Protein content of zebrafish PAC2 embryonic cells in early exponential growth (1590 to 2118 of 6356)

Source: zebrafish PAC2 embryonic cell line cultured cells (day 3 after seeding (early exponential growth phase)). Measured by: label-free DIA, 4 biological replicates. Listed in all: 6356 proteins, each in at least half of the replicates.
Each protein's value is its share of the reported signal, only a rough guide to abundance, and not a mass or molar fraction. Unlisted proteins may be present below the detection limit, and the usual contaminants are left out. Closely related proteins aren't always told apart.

rank	gene name	name	amount (ppm)
1590	hectd3	E3 ubiquitin-protein ligase HECTD3 isoform X1	93
1591	pak2b	non-specific serine/threonine protein kinase	93
1592	atp6ap2	Renin receptor	92
1593	gusb	Beta-glucuronidase	92
1594	gtpbp1	GTP-binding protein 1	92
1595	lman2	Lectin, mannose-binding 2	92
1596	si:ch1073-291c23.2	Si:ch1073-291c23.2	92
1597	dock7	Dedicator of cytokinesis protein 7 isoform X3	92
1598	pnpo	pyridoxal 5'-phosphate synthase	92
1599	rcc1	Regulator of chromosome condensation	92
1600	A0A8M9QBP3		92
1601	sco1	Protein SCO1 homolog, mitochondrial	92
1602	fkbp5	peptidylprolyl isomerase	92
1603	pmt	phosphoethanolamine N-methyltransferase	92
1604	snx2	Sorting nexin-2	92
1605	pithd1	PITH domain-containing protein 1	92
1606	acss2	Propionate--CoA ligase	92
1607	col11a1a	Collagen, type XI, alpha 1a	92
1608	mrps34	28S ribosomal protein S34, mitochondrial	92
1609	sult2st3	Sulfotransferase	91
1610	ncbp2	Nuclear cap-binding protein subunit 2	91
1611	A0A8M3AHI6		91
1612	pxna	Paxillin	91
1613	ntn1a	Netrin-1	91
1614	macroh2a1	Core histone macro-H2A	91
1615	smarca4a	Brahma protein-like protein 1	91
1616	A0A8M9QHM8		91
1617	wdr36	WD repeat domain 36	91
1618	psmd4b	26S proteasome non-ATPase regulatory subunit 4	91
1619	nup133	Nuclear pore complex protein Nup133	91
1620	uchl1	Ubiquitin carboxyl-terminal hydrolase	91
1621	pak2a	non-specific serine/threonine protein kinase	90
1622	gstk1	Glutathione S-transferase kappa	90
1623	ddx27	RNA helicase	90
1624	ctnnbl1	Beta-catenin-like protein 1	90
1625	A0A8M9PCN7		90
1626	dynlrb1	Dynein light chain roadblock	90
1627	sri	Sorcin	90
1628	bud23	18S rRNA (guanine-N(7))-methyltransferase	90
1629	emc9	ER membrane protein complex subunit 9	90
1630	si:ch211-196c10.15	Si:ch211-196c10.15	90
1631	mat2b	Methionine adenosyltransferase 2 subunit beta	90
1632	erbin	Erbb2-interacting protein	90
1633	A0A8M2B6H8		89
1634	papss2b	3'-phosphoadenosine 5'-phosphosulfate synthase 2	89
1635	tha1	Threonine aldolase 1	89
1636	atp5pb	ATP synthase subunit b	89
1637	fermt2	Fermitin family homolog 2	89
1638	ndufb10	NADH dehydrogenase [ubiquinone] 1 beta subcomplex subunit 10	89
1639	smarcc1a	SWI/SNF complex subunit SMARCC1 isoform X1	89
1640	msh6	DNA mismatch repair protein	89
1641	sec24d	Protein transport protein Sec24D	89
1642	hmgn1b	Non-histone chromosomal protein HMG-like	89
1643	eif3ja	Eukaryotic translation initiation factor 3 subunit J-A	89
1644	pdcd6	Programmed cell death protein 6	88
1645	slc12a2	Solute carrier family 12 member 2 isoform X1	88
1646	CH211-31O18.3-001	Novel protein	88
1647	gstr	Glutathione S-transferase rho	88
1648	nol6	Nucleolar protein 6	88
1649	aspscr1	Tether containing UBX domain for GLUT4	88
1650	timm17a	Mitochondrial import inner membrane translocase subunit TIM17	88
1651	seta	SET nuclear proto-oncogene a	88
1652	eif2ak3	Eukaryotic translation initiation factor 2-alpha kinase 3	88
1653	nfyba	Nuclear transcription factor Y subunit beta	88
1654	srrt	Serrate RNA effector molecule homolog	88
1655	cdh2	Cadherin-2	88
1656	gmpr2	GMP reductase	88
1657	ppie	Peptidyl-prolyl cis-trans isomerase E	88
1658	ap1g1	AP-1 complex subunit gamma	88
1659	stk38a	non-specific serine/threonine protein kinase	88
1660	thumpd1	THUMP domain-containing protein 1	88
1661	gnpnat1	Glucosamine 6-phosphate N-acetyltransferase	87
1662	sipa1l3	Signal-induced proliferation-associated 1-like 3	87
1663	mlec	Malectin	87
1664	spcs2	Signal peptidase complex subunit 2	87
1665	rras	RAS-related	87
1666	glipr2l	Golgi-associated plant pathogenesis-related protein 1	87
1667	cpda	Carboxypeptidase D	87
1668	lrp1ab	Low-density lipoprotein receptor-related protein 1 isoform X1	87
1669	septin7b	Septin	87
1670	tmem14ca	Transmembrane protein 14C	87
1671	slc43a1a	Solute carrier family 43 member 1a	87
1672	nsun2	tRNA (cytosine(34)-C(5))-methyltransferase	87
1673	rps24	40S ribosomal protein S24	87
1674	abtb3a	Ankyrin repeat- and BTB/POZ domain-containing protein 3-A	87
1675	timm44	Mitochondrial import inner membrane translocase subunit TIM44	87
1676	glrx5	Glutaredoxin-related protein 5, mitochondrial	87
1677	cops2	COP9 signalosome complex subunit 2	87
1678	prpsap1	Phosphoribosyl pyrophosphate synthase-associated protein 1	87
1679	esd	S-formylglutathione hydrolase	87
1680	znf638	Si:ch211-212k18.4	86
1681	letm1	Mitochondrial proton/calcium exchanger protein	86
1682	rab8b	small monomeric GTPase	86
1683	atp5md	ATP synthase membrane subunit DAPIT, mitochondrial	86
1684	pfdn2	Prefoldin subunit 2	86
1685	rab41	RAB41, member RAS oncogene family	86
1686	strn4	Striatin-4	86
1687	lsg1	Large subunit GTPase 1 homolog	86
1688	cdon	Cell adhesion molecule-related/down-regulated by oncogenes	86
1689	ppih	Peptidyl-prolyl cis-trans isomerase	86
1690	st13	Hsc70-interacting protein	86
1691	elovl1b	Elongation of very long chain fatty acids protein 1	86
1692	dhrs13a.3	Zgc:101719	86
1693	lsm4	U6 snRNA-associated Sm-like protein LSm4	86
1694	pygb	Alpha-1,4 glucan phosphorylase	86
1695	dpcd	Protein DPCD	86
1696	rnpep	Aminopeptidase B isoform X1	86
1697	gorasp2	Golgi reassembly stacking protein 2, 55kDa	86
1698	med4	Mediator of RNA polymerase II transcription subunit 4	86
1699	eif4g1a	Eukaryotic translation initiation factor 4 gamma 1a isoform X1	86
1700	si:ch211-222l21.1	Prothymosin alpha	85
1701	ostf1	Osteoclast-stimulating factor 1	85
1702	slc25a20	Mitochondrial carnitine/acylcarnitine carrier protein	85
1703	ubqln4	Ubiquilin-4	85
1704	uchl3	Ubiquitin carboxyl-terminal hydrolase	85
1705	ubap2b	Ubiquitin-associated protein 2b isoform X1	85
1706	naa10	N-terminal amino-acid N(alpha)-acetyltransferase NatA	85
1707	snrpd1	Small nuclear ribonucleoprotein Sm D1	85
1708	pde12	2',5'-phosphodiesterase 12	85
1709	arl3	ADP-ribosylation factor-like protein 3	85
1710	sec22bb	Vesicle-trafficking protein SEC22b-B	85
1711	smfn	Oligoribonuclease, mitochondrial	85
1712	tpra	Nucleoprotein TPR	85
1713	meak7	MTOR-associated protein MEAK7	85
1714	zfr	Zinc finger RNA-binding protein	85
1715	dnph1	5-hydroxymethyl-dUMP N-hydrolase	85
1716	rab32a	Ras-related protein Rab	84
1717	surf2	Surfeit locus protein 2	84
1718	srp14	Signal recognition particle 14 kDa protein	84
1719	pcyt1aa	choline-phosphate cytidylyltransferase	84
1720	ipo4	Importin-4	84
1721	ecpas	Ecm29 proteasome adaptor and scaffold	84
1722	ppm1bb	Protein phosphatase 1B	84
1723	sephs1	Selenide, water dikinase 1	84
1724	psma2a	Proteasome subunit alpha type	84
1725	si:dkey-250d21.1	Uncharacterized protein si:dkey-250d21.1	84
1726	ube2ka	Ubiquitin-conjugating enzyme E2 K	84
1727	blmh	Bleomycin hydrolase	84
1728	xrn2	5'-3' exoribonuclease	84
1729	sf3a2	Splicing factor 3A subunit 2	84
1730	eno1b	phosphopyruvate hydratase	84
1731	cpt2	Carnitine O-palmitoyltransferase 2, mitochondrial	84
1732	mrps17	Small ribosomal subunit protein uS17m	84
1733	pwp2h	PWP2 periodic tryptophan protein homolog (Yeast)	83
1734	srprb	Signal recognition particle receptor subunit beta	83
1735	edc3	Enhancer of mRNA-decapping protein 3	83
1736	dclk2a	Serine/threonine-protein kinase DCLK2	83
1737	zgc:85777	Zgc:85777	83
1738	slc25a25b	Solute carrier family 25 member 25	83
1739	ctr9	RNA polymerase-associated protein CTR9 homolog	83
1740	cgnl1	Cingulin-like 1	83
1741	smek1	Serine/threonine-protein phosphatase 4 regulatory subunit 3	83
1742	lsm8	U6 snRNA-associated Sm-like protein LSm8	83
1743	gna13a	Gna13a protein	83
1744	rrm2	Ribonucleoside-diphosphate reductase subunit M2	83
1745	atxn2l	Ataxin-2-like protein isoform X2	83
1746	mthfd1l	Monofunctional C1-tetrahydrofolate synthase, mitochondrial	83
1747	retsat.1	All-trans-retinol 13,14-reductase	83
1748	ptpn11a	Tyrosine-protein phosphatase non-receptor type	83
1749	cdc73	Parafibromin	83
1750	ncapd2	Condensin complex subunit 1	83
1751	ireb2	Iron-responsive element-binding protein 2	83
1752	septin15	Septin	83
1753	tmem68	Transmembrane protein 68	83
1754	huwe1	E3 ubiquitin-protein ligase HUWE1	83
1755	cd2ap	CD2-associated protein	83
1756	abcd3a	ATP-binding cassette sub-family D member 3	82
1757	A0A8M9QHT7		82
1758	edc4	Enhancer of mRNA-decapping protein 4	82
1759	srsf3a	Serine and arginine-rich-splicing factor 3a	82
1760	ube2v2	Ubiquitin-conjugating enzyme E2 variant 2	82
1761	inf2	Inverted formin-2	82
1762	ppil3	Peptidyl-prolyl cis-trans isomerase	82
1763	npc2	NPC intracellular cholesterol transporter 2	82
1764	rab3gap2	Rab3 GTPase-activating protein non-catalytic subunit isoform X1	82
1765	gart	Trifunctional purine biosynthetic protein adenosine-3	82
1766	rtn4ip1	NAD(P)H oxidoreductase RTN4IP1, mitochondrial	82
1767	mrpl24	Large ribosomal subunit protein uL24m	82
1768	cryz	Crystallin, zeta (quinone reductase)	82
1769	rps6ka3a	Ribosomal protein S6 kinase	82
1770	ttc33	Tetratricopeptide repeat protein 33	82
1771	eif2b5	Translation initiation factor eIF2B subunit epsilon	82
1772	rrbp1a	Ribosome-binding protein 1a	82
1773	ddx41	Probable ATP-dependent RNA helicase DDX41	82
1774	A0A8M9P297		82
1775	acsl1a	Long-chain-fatty-acid--CoA ligase	82
1776	ankmy2a	Ankyrin repeat and MYND domain-containing protein 2	82
1777	cand2	Cullin-associated NEDD8-dissociated protein 2	82
1778	hip1	Huntingtin-interacting protein 1	82
1779	chd4b	Chromodomain-helicase-DNA-binding protein 4 isoform X2	81
1780	ap3d1	AP-3 complex subunit delta-1	81
1781	utp15	U3 small nucleolar RNA-associated protein 15 homolog	81
1782	cdk11b	cyclin-dependent kinase	81
1783	gig2e	Gig2-like protein DreE	81
1784	ttc4	Tetratricopeptide repeat domain 4	81
1785	acsl4a	long-chain-fatty-acid--CoA ligase	81
1786	ca5a	Carbonic anhydrase	81
1787	lrch3	DISP complex protein LRCH3 isoform X2	81
1788	rbm39a	RNA-binding motif protein 39a	81
1789	lnpkb	Endoplasmic reticulum junction formation protein lunapark-B	81
1790	actr10	Actin-related protein 10	81
1791	sf3b2	Splicing factor 3B subunit 2	81
1792	rtn4b	Reticulon	81
1793	garnl3	GTPase-activating Rap/Ran-GAP domain-like protein 3	81
1794	isoc2	Isochorismatase domain-containing protein 2	81
1795	plpp3	Phospholipid phosphatase 3	81
1796	tex264a	Testis-expressed 264, ER-phagy receptor a	81
1797	fntb	Protein farnesyltransferase subunit beta	81
1798	erh	Enhancer of rudimentary homolog	81
1799	epha7	Ephrin type-A receptor 7	80
1800	vps26bl	Vacuolar protein sorting-associated protein 26B-like	80
1801	rtcb	RNA-splicing ligase RtcB homolog	80
1802	pter	N-acetyltaurine hydrolase	80
1803	slc35b2	Adenosine 3'-phospho 5'-phosphosulfate transporter 1	80
1804	iars2	isoleucine--tRNA ligase	80
1805	gnai1	Guanine nucleotide-binding protein G(i) subunit alpha-1	80
1806	clu	Clusterin	80
1807	dnaja2b	DnaJ homolog subfamily A member 2	80
1808	ykt6	Synaptobrevin homolog YKT6	80
1809	apobec2b	mRNA(cytosine(6666)) deaminase	80
1810	crnkl1	Crooked neck-like protein 1	80
1811	ptpa	Serine/threonine-protein phosphatase 2A activator	80
1812	acsl1b	Long-chain-fatty-acid--CoA ligase	80
1813	psmc1a	26S proteasome regulatory subunit 4	79
1814	dpp7	Dipeptidyl peptidase 2	79
1815	foxp4	Forkhead box P4	79
1816	dnajc7	DnaJ homolog subfamily C member 7	79
1817	sf3a1	Splicing factor 3A subunit 1	79
1818	cltb	Clathrin light chain	79
1819	wdr77	Methylosome protein WDR77	79
1820	ppp2r2ab	Serine/threonine-protein phosphatase 2A 55 kDa regulatory subunit B	79
1821	utp6	U3 small nucleolar RNA-associated protein 6 homolog	79
1822	sec24a	Protein transport protein Sec24A isoform X2	79
1823	ankfy1	Ankyrin repeat and FYVE domain-containing 1	79
1824	rpl5a	Large ribosomal subunit protein uL18	79
1825	tomm40	Mitochondrial import receptor subunit TOM40 homolog isoform X1	79
1826	ap3m1	AP-3 complex subunit mu-1	79
1827	znf1035	Zinc finger protein 1035	79
1828	uba7	E1 ubiquitin-activating enzyme	79
1829	top1a	DNA topoisomerase I	78
1830	atp6v1e1b	V-type proton ATPase subunit E 1	78
1831	A0A8M6Z1Q3		78
1832	rela	Transcription factor p65 isoform X1	78
1833	elovl2	Elongation of very long chain fatty acids protein 2	78
1834	sec22ba	Vesicle-trafficking protein SEC22b-A	78
1835	twf1b	Twinfilin-1	78
1836	ddx61	RNA helicase	78
1837	gatad2b	Transcriptional repressor p66-beta	78
1838	atrx	DNA helicase	78
1839	cdc37	Hsp90 co-chaperone Cdc37	78
1840	vkorc1l1	vitamin-K-epoxide reductase (warfarin-sensitive)	78
1841	pctp	Phosphatidylcholine transfer protein	78
1842	DKEY-226M8.1	Zgc:103692	78
1843	thoc2	THO complex subunit 2	78
1844	polr2i	DNA-directed RNA polymerase subunit	78
1845	arfip1	Arfaptin-1 isoform X1	78
1846	si:dkeyp-69e1.8	Si:dkeyp-69e1.8	78
1847	pck2	phosphoenolpyruvate carboxykinase (GTP)	77
1848	pmpca	Mitochondrial-processing peptidase subunit alpha	77
1849	ndufa9a	NADH dehydrogenase [ubiquinone] 1 alpha subcomplex subunit 9, mitochondrial	77
1850	igflr1	IGF-like family receptor 1	77
1851	ophn1	Oligophrenin 1	77
1852	ephb3b	Ephrin type-B receptor 3	77
1853	amacr	Alpha-methylacyl-CoA racemase	77
1854	tmpoa	Thymopoietin a	77
1855	smpd4	Sphingomyelin phosphodiesterase 4	77
1856	sdhb	Succinate dehydrogenase [ubiquinone] iron-sulfur subunit, mitochondrial	76
1857	aamp	Angio-associated migratory cell protein	76
1858	A0A8M9P3I3		76
1859	pudp	Pseudouridine-5'-phosphatase	76
1860	si:ch211-286o17.1	Si:ch211-286o17.1	76
1861	ube2g1a	Ubiquitin-conjugating enzyme E2 G1	76
1862	lap3	Cytosol aminopeptidase	76
1863	cpvl	Probable serine carboxypeptidase CPVL	76
1864	zgc:171772	60S ribosomal protein L37a	76
1865	arf6b	ADP-ribosylation factor 6	76
1866	usp47	Ubiquitin carboxyl-terminal hydrolase 47	76
1867	ephx1	Epoxide hydrolase	76
1868	bccip	Protein BCCIP homolog	76
1869	septin6	Septin	76
1870	ppp2r2aa	Serine/threonine-protein phosphatase 2A 55 kDa regulatory subunit B	76
1871	xpo7	Exportin-7	76
1872	poldip3	Polymerase delta-interacting protein 3 isoform X1	76
1873	palm1b	Paralemmin-1	76
1874	npm1b	Nucleophosmin	76
1875	tmed10	Transmembrane emp24 domain-containing protein 10 isoform 2 precursor	76
1876	pdia5	Protein disulfide-isomerase A5	76
1877	eloa	Elongin-A	76
1878	ctu2	Cytoplasmic tRNA 2-thiolation protein 2	75
1879	tcaf	TRPM8 channel-associated factor homolog	75
1880	abi2b	Abl interactor 2b isoform X2	75
1881	akr1b1.2	aldose reductase	75
1882	si:dkey-26g8.4	Cathepsin L1-like isoform X1	75
1883	slc27a1a	Arachidonate--CoA ligase	75
1884	rps27.2	40S ribosomal protein S27	75
1885	cox5aa	Cytochrome c oxidase subunit 5A, mitochondrial	75
1886	nup54	54 kDa nucleoporin	75
1887	metap1	Methionine aminopeptidase 1	75
1888	etfdh	Electron transfer flavoprotein-ubiquinone oxidoreductase	75
1889	ppp1cb	Serine/threonine-protein phosphatase	75
1890	mtdha	Metadherin a	75
1891	mxa	Interferon-induced GTP-binding protein MxA	75
1892	taok3a	Serine/threonine-protein kinase TAO3	75
1893	lss	Terpene cyclase/mutase family member	74
1894	stk3	Serine/threonine-protein kinase 3	74
1895	trmt6	tRNA (adenine(58)-N(1))-methyltransferase non-catalytic subunit TRM6	74
1896	irf2bpl	Probable E3 ubiquitin-protein ligase IRF2BPL	74
1897	nup153	Nuclear pore complex protein Nup153	74
1898	zgc:66433	Zgc:66433	74
1899	usp9	ubiquitinyl hydrolase 1	74
1900	tmed2	Transmembrane emp24 domain trafficking protein 2	74
1901	snrpd2	Small nuclear ribonucleoprotein Sm D2	74
1902	dnajc10	DnaJ homolog subfamily C member 10	74
1903	A0A8M9Q909		74
1904	chordc1	Cysteine and histidine-rich domain-containing protein 1	74
1905	stx12	Syntaxin-12	74
1906	A0A8M6Z6I4		74
1907	cox15	Cytochrome c oxidase assembly homolog 15 (yeast)	74
1908	A0A8M1RR41		74
1909	iws1	Protein IWS1 homolog isoform X1	74
1910	A0A8M9PWT9		74
1911	mrpl27	Large ribosomal subunit protein bL27m	74
1912	tbl3	Transducin beta-like protein 3	74
1913	plgrkt	Plasminogen receptor (KT)	74
1914	polr2h	DNA-directed RNA polymerases I, II, and III subunit RPABC3	74
1915	A0A8N7UTJ9		74
1916	si:dkey-172m14.1	Uncharacterized protein LOC567451	74
1917	bsg	Basigin	74
1918	rpl23a	Large ribosomal subunit protein uL23	74
1919	pbxip1b	Pre-B-cell leukemia homeobox interacting protein 1b isoform X3	74
1920	acot13	Acyl-coenzyme A thioesterase 13	74
1921	qkia	Protein quaking-A	74
1922	A0A8M1QKS9		73
1923	flot1b	Flotillin	73
1924	A0A8M9QPN0		73
1925	A0A8M1RLT6		73
1926	trabd	TraB domain-containing protein isoform X1	73
1927	qpctla	Glutaminyl-peptide cyclotransferase	73
1928	ncalda	Neurocalcin-delta A	73
1929	baz1b	Tyrosine-protein kinase BAZ1B	73
1930	eif5a2	Eukaryotic translation initiation factor 5A	73
1931	aqr	RNA helicase aquarius	73
1932	lasp1	LIM and SH3 domain protein 1	73
1933	efnb1	Ephrin-B1	73
1934	acox1	Acyl-coenzyme A oxidase	73
1935	vps36	Vacuolar protein-sorting-associated protein 36	73
1936	tomm22	Mitochondrial import receptor subunit TOM22 homolog	73
1937	supt5h	Transcription elongation factor SPT5	73
1938	mrpl23	Large ribosomal subunit protein uL23m	73
1939	rbbp5	Retinoblastoma-binding protein 5	73
1940	vps35l	VPS35 endosomal protein-sorting factor-like	73
1941	trappc1	Trafficking protein particle complex subunit	73
1942	ergic2	Endoplasmic reticulum-Golgi intermediate compartment protein 2	73
1943	picalmb	Phosphatidylinositol-binding clathrin assembly protein	73
1944	nob1	RNA-binding protein NOB1	73
1945	suclg2	Succinate--CoA ligase [GDP-forming] subunit beta, mitochondrial	73
1946	prpf4	U4/U6 small nuclear ribonucleoprotein Prp4	72
1947	mrps16	Small ribosomal subunit protein bS16m	72
1948	postnb	Periostin	72
1949	aldh9a1b	4-trimethylaminobutyraldehyde dehydrogenase B	72
1950	ak3	GTP:AMP phosphotransferase AK3, mitochondrial	72
1951	pank1b	pantothenate kinase	72
1952	prxl2b	Prostamide/prostaglandin F synthase	72
1953	tns1b	Tensin-1 isoform X22	72
1954	serpine1	Plasminogen activator inhibitor 1	72
1955	lsm14ab	C19orf13-like protein	72
1956	epn2	Epsin-2 isoform X3	72
1957	efhd2	EF-hand domain family, member D2	72
1958	dolpp1	Dolichyldiphosphatase	72
1959	atp6v1f	V-type proton ATPase subunit F	72
1960	map3k20b	Protein kinase Npk isoform 1	72
1961	yod1	Ubiquitin thioesterase OTU1	72
1962	A0A8M9Q945		72
1963	ca8	Carbonic anhydrase-related protein	72
1964	ftsj3	pre-rRNA processing protein FTSJ3	72
1965	fitm2	Acyl-coenzyme A diphosphatase FITM2	72
1966	tpst1	Protein-tyrosine sulfotransferase	72
1967	stag2b	Cohesin subunit SA	72
1968	rab14	Ras-related protein Rab-14	72
1969	A0A8M9PK50		72
1970	ywhaqa	Tyrosine 3-monooxygenase/tryptophan 5-monooxygenase activation protein, theta polypeptide a	72
1971	pak1	non-specific serine/threonine protein kinase	72
1972	atp6v1e1a	ATPase H+-transporting V1 subunit E1a	72
1973	niban2a	Niban apoptosis regulator 2a	72
1974	gnaia	Adenylate cyclase-inhibiting G alpha protein	72
1975	sec31b	Protein transport protein Sec31A	72
1976	tpmt.2	thiopurine S-methyltransferase	72
1977	trim25	RING-type E3 ubiquitin transferase	72
1978	A0A8M3BAJ1		72
1979	lsp1a	Uncharacterized protein lsp1a isoform X1	71
1980	mrpl44	Large ribosomal subunit protein mL44	71
1981	ebna1bp2	EBNA1 binding protein 2-like	71
1982	kpna4	Importin subunit alpha	71
1983	rhogc	Rho-related GTP-binding protein RhoG	71
1984	sh3pxd2b	SH3 and PX domains 2B	71
1985	cab39	Calcium-binding protein 39	71
1986	si:ch211-271b14.1	Zgc:152816	71
1987	ilvbl	2-hydroxyacyl-CoA lyase 2	71
1988	slc25a21	Mitochondrial 2-oxodicarboxylate carrier	71
1989	efemp2a	EGF-containing fibulin-like extracellular matrix protein 2	71
1990	mat2al	S-adenosylmethionine synthase	71
1991	tollip	Toll-interacting protein	71
1992	slc7a5	Large neutral amino acids transporter small subunit 1	71
1993	rbm4.1	RNA-binding protein 4.1	71
1994	cpsf1	Cleavage and polyadenylation specificity factor subunit 1	71
1995	sypl2a	Synaptophysin-like 2a	71
1996	A0A8M1RN22		71
1997	cyb5a	Cytochrome b5	71
1998	cul3b	Cullin 3	71
1999	ndufa6	NADH dehydrogenase [ubiquinone] 1 alpha subcomplex subunit 6	71
2000	ccdc25	Coiled-coil domain-containing protein 25	71
2001	si:rp71-36a1.3	Uncharacterized protein si:rp71-36a1.3	71
2002	spcs1	Signal peptidase complex subunit 1	71
2003	A0A8M9Q5Q4		70
2004	agpat2	1-acyl-sn-glycerol-3-phosphate acyltransferase	70
2005	wdr75	WD repeat-containing protein 75	70
2006	lig3	DNA ligase	70
2007	strip1	Striatin-interacting protein 1 homolog	70
2008	asmt2	Acetylserotonin O-methyltransferase	70
2009	hacd3	Very-long-chain (3R)-3-hydroxyacyl-CoA dehydratase	70
2010	spg7	Mitochondrial inner membrane m-AAA protease component paraplegin	70
2011	wu:fc17e06	Transmembrane protein 263-B-like	70
2012	nutf2	Nuclear transport factor 2	70
2013	ppp6r3	Protein phosphatase 6, regulatory subunit 3	70
2014	tra2a	Transformer-2 protein homolog alpha	70
2015	tcerg1a	Transcription elongation regulator 1	70
2016	zbtb8os	Protein archease	70
2017	ppp1caa	Serine/threonine-protein phosphatase	70
2018	serpine2	Glia-derived nexin precursor	70
2019	rhoj	Ras homolog family member J	70
2020	hspa13	Heat shock 70 kDa protein 13	70
2021	akap1b	A kinase (PRKA) anchor protein 1b	70
2022	ranbp10	Ran-binding protein 10	70
2023	mt-nd1	NADH-ubiquinone oxidoreductase chain 1	70
2024	slkb	non-specific serine/threonine protein kinase	70
2025	si:dkey-17o15.2	Si:dkey-17o15.2	70
2026	F1Q7I7	Metal transporter	70
2027	stau1	Double-stranded RNA-binding protein Staufen homolog 1	70
2028	wbp11	WW domain-binding protein 11	70
2029	fn1a	Fibronectin	70
2030	cstf1	Cleavage stimulation factor subunit 1	70
2031	araf	non-specific serine/threonine protein kinase	70
2032	arl8ba	ADP-ribosylation factor-like protein 8B-A	70
2033	mrpl21	Large ribosomal subunit protein bL21m	70
2034	cyb5r2	NADH-cytochrome b5 reductase 2	70
2035	hat1	Histone acetyltransferase type B catalytic subunit	70
2036	qdprb.1	Dihydropteridine reductase	70
2037	elac2	Zinc phosphodiesterase ELAC protein 2	69
2038	afdna	Afadin	69
2039	pds5b	PDS5 cohesin-associated factor B	69
2040	stx4	Placental syntaxin 4A	69
2041	ube2c	Ubiquitin-conjugating enzyme E2 C	69
2042	ttc12	Tetratricopeptide repeat protein 12 isoform X1	69
2043	foxk2b	Forkhead box protein K2	69
2044	A0A8M2B4H6		69
2045	plat	Plasminogen activator	69
2046	erap1a	Aminopeptidase	69
2047	chd1l	Chromodomain-helicase-DNA-binding protein 1-like	69
2048	manf	Mesencephalic astrocyte-derived neurotrophic factor precursor	69
2049	A0A8M9PWT2		69
2050	vapal	Vesicle-associated membrane protein-associated protein A	69
2051	dpysl5a	Collapsin response mediator protein 5.1	69
2052	thoc1	THO complex subunit 1	69
2053	ubap2a	Ubiquitin-associated protein 2a isoform X5	69
2054	mccc1	Methylcrotonoyl-CoA carboxylase subunit alpha, mitochondrial	69
2055	tmbim1a	Transmembrane BAX inhibitor motif-containing 1a	69
2056	exosc10	Exosome complex component 10	69
2057	rab8a	small monomeric GTPase	69
2058	si:dkey-228a15.1	Si:dkey-228a15.1	69
2059	atl2	Atl2 protein	69
2060	tom1l2b	TOM1-like protein 2 isoform X2	69
2061	yipf3	Protein YIPF3	68
2062	txndc9	Thioredoxin domain-containing protein 9	68
2063	fam162a	Family with sequence similarity 162 member A	68
2064	si:ch211-288g17.3	Chromosomal protein D1	68
2065	srd5a1	3-oxo-5-alpha-steroid 4-dehydrogenase	68
2066	A0A8M3AWF9		68
2067	A0A8M1RE49		68
2068	chmp5	Charged multivesicular body protein 5	68
2069	setd6	N-lysine methyltransferase setd6	68
2070	bdh2	Dehydrogenase/reductase SDR family member 6	68
2071	mapk9	Stress-activated protein kinase JNK	68
2072	casp20	Caspase-8	68
2073	akt1	non-specific serine/threonine protein kinase	68
2074	nsmce4a	Non-structural maintenance of chromosomes element 4	68
2075	faf1	FAS-associated factor 1 isoform X1	68
2076	smarcb1a	SWI/SNF-related matrix-associated actin-dependent regulator of chromatin subfamily B member 1-A	68
2077	banf1	Barrier-to-autointegration factor	68
2078	ppcs	Phosphopantothenate--cysteine ligase	68
2079	srp19	Signal recognition particle 19 kDa protein	68
2080	hmgn1a	Non-histone chromosomal protein HMG-14A-like	68
2081	sept4b	Septin	68
2082	smc2	Structural maintenance of chromosomes protein	68
2083	s100u	S100 calcium-binding protein U	68
2084	tango2	Transport and Golgi organization protein 2 homolog isoform X1	68
2085	pdcd5	Programmed cell death protein 5	68
2086	vac14	Protein VAC14 homolog	68
2087	rpa3	Replication protein A 14 kDa subunit	68
2088	rbms1a	RNA-binding motif, single-stranded-interacting protein 1 isoform X2	68
2089	hspa4l	Heat shock 70 kDa protein 4L	68
2090	clptm1	Putative lipid scramblase CLPTM1	68
2091	zgc:112271	Uncharacterized protein LOC553698	68
2092	ubxn4	UBX domain-containing protein 4	67
2093	fbp1a	Fructose-1,6-bisphosphatase 1	67
2094	ppp2r5cb	Serine/threonine protein phosphatase 2A regulatory subunit	67
2095	A0A8M3B4F1		67
2096	mob4	MOB-like protein phocein	67
2097	si:ch211-197h24.6	Si:ch211-197h24.6	67
2098	acadvl	Very long-chain specific acyl-CoA dehydrogenase, mitochondrial	67
2099	A0A8M9Q418		67
2100	lig1	DNA ligase	67
2101	rab5b	RAB5B, member RAS oncogene family	67
2102	cstf3	Cleavage stimulation factor subunit 3	67
2103	ccdc134	Coiled-coil domain-containing protein 134	67
2104	cpsf4	Cleavage and polyadenylation specificity factor subunit 4	67
2105	atad1b	Outer mitochondrial transmembrane helix translocase	67
2106	dr1	Protein Dr1	67
2107	ctnnb2	Beta-catenin 2	67
2108	xrn1	5'-3' exoribonuclease 1	67
2109	cpsf3	Cleavage and polyadenylation specificity factor subunit 3	67
2110	spryd4	SPRY domain-containing 4	67
2111	pin4	Peptidyl-prolyl cis-trans isomerase NIMA-interacting 4	67
2112	A0A8M9QD95		67
2113	rfc4	Replication factor C subunit 4	67
2114	gbp1	Guanylate-binding protein 1	67
2115	ddx24	ATP-dependent RNA helicase	67
2116	nkiras2	NF-kappa-B inhibitor-interacting Ras-like protein 2	67
2117	nol11	Nucleolar protein 11-like	67
2118	caprin1a	Caprin-1a isoform X2	67